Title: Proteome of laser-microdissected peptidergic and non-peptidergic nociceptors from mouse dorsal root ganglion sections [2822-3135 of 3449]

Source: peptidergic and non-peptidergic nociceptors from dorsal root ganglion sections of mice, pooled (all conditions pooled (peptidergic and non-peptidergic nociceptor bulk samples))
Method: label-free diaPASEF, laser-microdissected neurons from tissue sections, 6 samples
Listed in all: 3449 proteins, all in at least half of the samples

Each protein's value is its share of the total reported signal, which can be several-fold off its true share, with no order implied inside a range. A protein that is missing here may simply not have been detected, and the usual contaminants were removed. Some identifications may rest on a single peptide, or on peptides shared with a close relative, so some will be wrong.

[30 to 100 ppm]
Abca7, ATP-binding cassette sub-family A member 7
Abcg2, Broad substrate specificity ATP-binding cassette transporter ABCG2
Abhd4, (Lyso)-N-acylphosphatidylethanolamine lipase
Ablim1, Actin-binding LIM protein 1
Acyp1, Acylphosphatase-1
Adarb1, Double-stranded RNA-specific editase 1
Adgrg1, Adhesion G-protein coupled receptor G1
Adprh, ADP-ribosylhydrolase ARH1
Afdn, Afadin
Afg2a, ATPase family gene 2 protein homolog A
Agfg2, Arf-GAP domain and FG repeat-containing protein 2
Akap10, A-kinase anchor protein 10, mitochondrial
Akap9, A-kinase anchor protein 9
Akr7a2, Aflatoxin B1 aldehyde reductase member 2
Aldh1l1, Cytosolic 10-formyltetrahydrofolate dehydrogenase
Ampd2, AMP deaminase 2
Ano10, Anoctamin-10
Anxa4, Annexin A4
Ap1ar, AP1AR
Apip, Methylthioribulose-1-phosphate dehydratase
Arf2, ADP-ribosylation factor 2
Arih1, E3 ubiquitin-protein ligase ARIH1
Asl, Argininosuccinate lyase
Atp6ap1, V-type proton ATPase subunit S1
Atp6ap2, Renin receptor
Bcas3, BCAS3 microtubule associated cell migration factor
Bcl2l2, Bcl-2-like protein 2
Bcr, Breakpoint cluster region protein
Blmh, Bleomycin hydrolase
Borcs5, BLOC-1-related complex subunit 5
Cacnb3, Voltage-dependent L-type calcium channel subunit beta-3
Cadm3, Cell adhesion molecule 3
Camk1d, Calcium/calmodulin-dependent protein kinase type 1D
Camsap3, Calmodulin-regulated spectrin-associated protein 3
Cand2, Cullin-associated NEDD8-dissociated protein 2
Cant1, Soluble calcium-activated nucleotidase 1
Capn7, Calpain-7
Cav1, Caveolin-1
Cbr3, Carbonyl reductase [NADPH] 3
Cc2d1a, Coiled-coil and C2 domain-containing protein 1A
Ccdc51, Mitochondrial potassium channel
Ccdc93, Coiled-coil domain-containing protein 93
Cd47, Leukocyte surface antigen CD47
Cdc42bpa, Serine/threonine-protein kinase MRCK alpha
Cdc42ep4, Cdc42 effector protein 4
Cdh1, Cadherin-1
Cdk9, Cyclin-dependent kinase 9
Celf4, CUGBP Elav-like family member 4
Cep170b, Centrosomal protein of 170 kDa protein B
Cers4, Ceramide synthase 4
Cert1, Ceramide transfer protein
Cln6, Ceroid-lipofuscinosis, neuronal 6
Clstn1, Calsyntenin-1
Cnot2, CCR4-NOT transcription complex subunit 2
Cnot9, CCR4-NOT transcription complex subunit 9
Cnst, Consortin
Cntfr, Ciliary neurotrophic factor receptor subunit alpha
Col22a1, Collagen, type XXII, alpha 1
Cplx2, Complexin-2
Cpsf1, Cleavage and polyadenylation specificity factor subunit 1
Cpt1c, Palmitoyl thioesterase CPT1C
Crocc, Rootletin
Csk, Tyrosine-protein kinase CSK
Csnk1e, Casein kinase I isoform epsilon
Cstb, Cystatin-B
Cul4a, Cullin-4A
Cyp2d22, Cytochrome P450
Dbt, Lipoamide acyltransferase component of branched-chain alpha-keto acid dehydrogenase complex, mitochondrial
Dcaf7, DDB1- and CUL4-associated factor 7
Dctn6, Dynactin subunit 6
Ddx19a, ATP-dependent RNA helicase DDX19A
Dhcr24, Delta(24)-sterol reductase
Dnajb12, DnaJ homolog subfamily B member 12
Dnajb14, DnaJ homolog subfamily B member 14
Dnajc24, DnaJ homolog subfamily C member 24
Dnm2, Dynamin-2
Dop1b, Protein DOP1B
Dtd1, D-aminoacyl-tRNA deacylase 1
Dusp15, Dual specificity protein phosphatase 15
Dusp3, Dual specificity protein phosphatase 3
Eif2ak3, Eukaryotic translation initiation factor 2-alpha kinase 3
Eif2b2, Translation initiation factor eIF2B subunit beta
Elp2, Elongator complex protein 2
Emc7, Endoplasmic reticulum membrane protein complex subunit 7
Enoph1, Enolase-phosphatase E1
Ensa, Alpha-endosulfine
Epn2, Epsin-2
Exoc8, Exocyst complex component 8
Exosc4, Exosome complex component RRP41
Ezh2, Histone-lysine N-methyltransferase EZH2
Fads1, Acyl-CoA (8-3)-desaturase
Fam114a2, Protein FAM114A2
Fbxo3, F-box only protein 3
Fech, Ferrochelatase, mitochondrial
Fmnl2, Formin-like protein 2
Fscn1, Fascin
Gapdhs, Glyceraldehyde-3-phosphate dehydrogenase, testis-specific
Gatad2a, Transcriptional repressor p66 alpha
Gda, Guanine deaminase
Gdap1l1, Ganglioside-induced differentiation-associated protein 1-like 1
Gm5478, Predicted pseudogene 5478
Gmds, GDP-mannose 4,6 dehydratase
Gmppb, Mannose-1-phosphate guanylyltransferase catalytic subunit beta
Gne, Bifunctional UDP-N-acetylglucosamine 2-epimerase/N-acetylmannosamine kinase
Gnl1, Guanine nucleotide-binding protein-like 1
Gns, N-acetylglucosamine-6-sulfatase
Gpx3, Glutathione peroxidase 3
Gsk3a, Glycogen synthase kinase-3 alpha
Gstz1, Maleylacetoacetate isomerase
Gtf2b, Transcription initiation factor IIB
H2-K1, H-2 class I histocompatibility antigen, K-B alpha chain
Hars2, Histidine--tRNA ligase, mitochondrial
Hdac4, Histone deacetylase 4
Hdhd2, Haloacid dehalogenase-like hydrolase domain-containing protein 2
Hectd4, HECT domain E3 ubiquitin protein ligase 4
Herc1, HECT and RLD domain containing E3 ubiquitin protein ligase family member 1
Hmgn3, High mobility group nucleosome-binding domain-containing protein 3
Hmox1, Heme oxygenase 1
Hspa13, Heat shock 70 kDa protein 13
Iah1, Isoamyl acetate-hydrolyzing esterase 1 homolog
Ifit1, Antiviral innate immune response effector IFIT1
Ift122, Intraflagellar transport protein 122 homolog
Igf2r, Cation-independent mannose-6-phosphate receptor
Ilvbl, 2-hydroxyacyl-CoA lyase 2
Islr, Immunoglobulin superfamily containing leucine-rich repeat protein
Jagn1, Protein jagunal homolog 1
Jup, Junction plakoglobin
Kbtbd11, Kelch repeat and BTB domain-containing protein 11
Kcna6, Potassium voltage-gated channel subfamily A member 6
Kcnd1, A-type voltage-gated potassium channel KCND1
Kcnt1, Potassium channel subfamily T member 1
Kctd8, BTB/POZ domain-containing protein KCTD8
Klhl5, Kelch-like 5
Kpna2, Importin subunit alpha-1
Lamtor1, Ragulator complex protein LAMTOR1
Lgals3, Galectin-3
Lin7b, Protein lin-7 homolog B
Lrp1, Prolow-density lipoprotein receptor-related protein 1
Lrrc57, Leucine-rich repeat-containing protein 57
Lrrc8c, Volume-regulated anion channel subunit LRRC8C
Lrriq4, Leucine-rich repeat and IQ domain-containing protein 4
Lsm14b, Protein LSM14 homolog B
Lss, Lanosterol synthase
Lyst, Lysosomal-trafficking regulator
Lztfl1, Leucine zipper transcription factor-like protein 1
Man2b1, Lysosomal alpha-mannosidase
Mapk8ip3, C-Jun-amino-terminal kinase-interacting protein 3
Marcksl1, MARCKS-related protein
Mepce, 7SK snRNA methylphosphate capping enzyme
Mest, Mesoderm-specific transcript protein
Mindy2, Ubiquitin carboxyl-terminal hydrolase MINDY-2
Mpp1, 55 kDa erythrocyte membrane protein
Mre11, Double-strand break repair protein MRE11
Mrgprd, Mas-related G-protein coupled receptor member D
Mrpl14, Large ribosomal subunit protein uL14m
Mrpl15, Large ribosomal subunit protein uL15m
Mrpl17, Large ribosomal subunit protein bL17m
Mrpl28, Large ribosomal subunit protein bL28m
Mrpl4, Large ribosomal subunit protein uL4m
Mrps2, Small ribosomal subunit protein uS2m
Mrrf, Ribosome-recycling factor, mitochondrial
Msi2, RNA-binding protein Musashi homolog 2
Mtap, S-methyl-5'-thioadenosine phosphorylase
Mtnd1, NADH-ubiquinone oxidoreductase chain 1
Myadm, Myeloid-associated differentiation marker
Myo1b, Unconventional myosin-Ib
Ndufa1, NADH dehydrogenase [ubiquinone] 1 alpha subcomplex subunit 1
Ndufaf1, Complex I intermediate-associated protein 30, mitochondrial
Ndufaf3, NADH dehydrogenase [ubiquinone] 1 alpha subcomplex assembly factor 3
Nelfcd, Negative elongation factor D
Ngp, Neutrophilic granule protein
Nif3l1, NIF3-like protein 1
Nob1, RNA-binding protein NOB1
Npepl1, Probable aminopeptidase NPEPL1
Nras, GTPase NRas
Nsun2, RNA cytosine C(5)-methyltransferase NSUN2
Nudt16, U8 snoRNA-decapping enzyme
Nudt4, Diphosphoinositol polyphosphate phosphohydrolase 2
Nup155, Nuclear pore complex protein Nup155
Nup50, Nuclear pore complex protein Nup50
Nup54, Nuclear pore complex protein Nup54
Optn, Optineurin
Otud6b, Deubiquitinase OTUD6B
Pak2, Serine/threonine-protein kinase PAK 2
Pam, Peptidyl-glycine alpha-amidating monooxygenase
Papss1, Bifunctional 3'-phosphoadenosine 5'-phosphosulfate synthase 1
Patj, InaD-like protein
Pcbd1, Pterin-4-alpha-carbinolamine dehydratase
Pcm1, Pericentriolar material 1 protein
Pcyt2, Ethanolamine-phosphate cytidylyltransferase
Pde12, 2',5'-phosphodiesterase 12
Pde6d, Retinal rod rhodopsin-sensitive cGMP 3',5'-cyclic phosphodiesterase subunit delta
Pdk2, [Pyruvate dehydrogenase (acetyl-transferring)] kinase isozyme 2, mitochondrial
Pdxk, Pyridoxal kinase
Pdxp, Chronophin
Pelp1, Proline-, glutamic acid- and leucine-rich protein 1
Pex14, Peroxisomal membrane protein PEX14
Pfdn5, Prefoldin subunit 5
Phldb1, Pleckstrin homology-like domain family B member 1
Phpt1, 14 kDa phosphohistidine phosphatase
Pigt, GPI-anchor transamidase component PIGT
Pip4k2a, Phosphatidylinositol 5-phosphate 4-kinase type-2 alpha
Plcb4, 1-phosphatidylinositol 4,5-bisphosphate phosphodiesterase
Plekhd1, Pleckstrin homology domain-containing family D member 1
Pnp, Purine nucleoside phosphorylase
Pnpla8, Calcium-independent phospholipase A2-gamma
Poglut3, Protein O-glucosyltransferase 3
Ppef1, Serine/threonine-protein phosphatase with EF-hands 1
Prkcb, Protein kinase C beta type
Prpf31, U4/U6 small nuclear ribonucleoprotein Prp31
Prpf38b, Pre-mRNA-splicing factor 38B
Prpf40a, Pre-mRNA-processing factor 40 homolog A
Prps1, Ribose-phosphate pyrophosphokinase 1
Prxl2a, Peroxiredoxin-like 2A
Ptpn1, Tyrosine-protein phosphatase non-receptor type 1
Rab21, Ras-related protein Rab-21
Rab3a, Ras-related protein Rab-3A
Rab8b, Ras-related protein Rab-8B
Rab9a, Ras-related protein Rab-9A
Rabggtb, Geranylgeranyl transferase type-2 subunit beta
Rap1gap2, Rap1 GTPase-activating protein 2
Rars2, Probable arginine--tRNA ligase, mitochondrial
Rasa4, Ras GTPase-activating protein 4
Rbm15, RNA-binding protein 15
Rnf170, E3 ubiquitin-protein ligase RNF170
Rnf220, E3 ubiquitin-protein ligase Rnf220
Rpa1, Replication protein A 70 kDa DNA-binding subunit
Rpa2, Replication protein A 32 kDa subunit
Rps6ka2, Ribosomal protein S6 kinase alpha-2
Rwdd1, RWD domain-containing protein 1
S100a11, Protein S100-A11
Sbspon, Somatomedin-B and thrombospondin type-1 domain-containing protein
Scly, Selenocysteine lyase
Sdf2l1, Stromal cell-derived factor 2-like protein 1
Sdhaf4, Succinate dehydrogenase assembly factor 4, mitochondrial
Sec23b, Protein transport protein Sec23B
Selenom, Selenoprotein M
Selenot, Thioredoxin reductase-like selenoprotein T
Sh3pxd2b, SH3 and PX domain-containing protein 2B
Shoc2, Leucine-rich repeat protein SHOC-2
Slc25a10, Mitochondrial dicarboxylate carrier
Slc25a24, Mitochondrial adenyl nucleotide antiporter SLC25A24
Slc35b2, Adenosine 3'-phospho 5'-phosphosulfate transporter 1
Slc44a1, Choline transporter-like protein 1
Slirp, SRA stem-loop-interacting RNA-binding protein, mitochondrial
Smarca2, SWI/SNF-related matrix-associated actin-dependent regulator of chromatin subfamily A member 2
Smarca5, SWI/SNF-related matrix-associated actin-dependent regulator of chromatin subfamily A member 5
Smarcc1, SWI/SNF complex subunit SMARCC1
Smyd3, Histone-lysine N-methyltransferase SMYD3
Snx4, Sorting nexin-4
Snx5, Sorting nexin-5
Snx7, Sorting nexin-7
Sorbs3, Vinexin
Sorcs2, VPS10 domain-containing receptor SorCS2
Sparc, SPARC
Src, Proto-oncogene tyrosine-protein kinase Src
Stat6, Signal transducer and transcription activator 6
Stk11ip, Serine/threonine-protein kinase 11-interacting protein
Stk25, Serine/threonine-protein kinase 25
Sugp2, SURP and G-patch domain-containing protein 2
Supt5h, Transcription elongation factor SPT5
Supt6h, Transcription elongation factor SPT6
Syn2, Synapsin-2
Synj2bp, Synaptojanin-2-binding protein
Tbc1d10b, TBC1 domain family member 10B
Tbl2, Transducin beta-like protein 2
Tcaf1, TRPM8 channel-associated factor 1
Tcf25, Ribosome quality control complex subunit TCF25
Thumpd1, THUMP domain-containing protein 1
Tjp1, Tight junction protein 1
Tle5, TLE family member 5
Tmed3, Transmembrane emp24 domain-containing protein 3
Tmem229a, Transmembrane protein 229A
Tmem87a, Transmembrane protein 87A
Tmtc3, Protein O-mannosyl-transferase TMTC3
Tnik, Traf2 and NCK-interacting protein kinase
Tnpo2, Transportin-2
Top1, DNA topoisomerase 1
Top3b, DNA topoisomerase 3-beta-1
Tor1aip1, Torsin-1A-interacting protein 1
Trappc12, Trafficking protein particle complex subunit 12
Trim32, E3 ubiquitin-protein ligase TRIM32
Trim56, E3 ubiquitin-protein ligase TRIM56
Trip11, Thyroid hormone receptor interactor 11
Tro, Tro protein
Trpm3, Transient receptor potential cation channel subfamily M member 3
Tsc22d1, TSC22 domain family protein 1
Tsc22d4, TSC22 domain family protein 4
Tsen34, tRNA-splicing endonuclease subunit Sen34
Tst, Thiosulfate sulfurtransferase
Tstd3, Thiosulfate sulfurtransferase/rhodanese-like domain-containing protein 3
Txnrd2, Thioredoxin reductase 2, mitochondrial
Ube2i, SUMO-conjugating enzyme UBC9
Ubtf, Nucleolar transcription factor 1
Ubxn2b, UBX domain-containing protein 2B
Uqcc1, Ubiquinol-cytochrome c reductase complex assembly factor 1
Uqcc2, Ubiquinol-cytochrome c reductase complex assembly factor 2
Usp46/Usp12, Ubiquitin carboxyl-terminal hydrolase 46
Vac14, Protein VAC14 homolog
Vps18, Vacuolar protein sorting-associated protein 18 homolog
Vps28, Vacuolar protein sorting-associated protein 28 homolog
Vps37c, Vacuolar protein sorting-associated protein 37C
Vps4a, Vacuolar protein sorting-associated protein 4A
Vps50, Syndetin
Wdfy3, WD repeat and FYVE domain-containing protein 3
Wdr44, WD repeat-containing protein 44
Wdr47, WD repeat-containing protein 47
Wdr7, WD repeat-containing protein 7
Wwox, WW domain-containing oxidoreductase
Wwp1, NEDD4-like E3 ubiquitin-protein ligase WWP1
Yipf5, Protein YIPF5
Yme1l1, ATP-dependent zinc metalloprotease YME1L1
Zfand6, AN1-type zinc finger protein 6
Znfx1, NFX1-type zinc finger-containing protein 1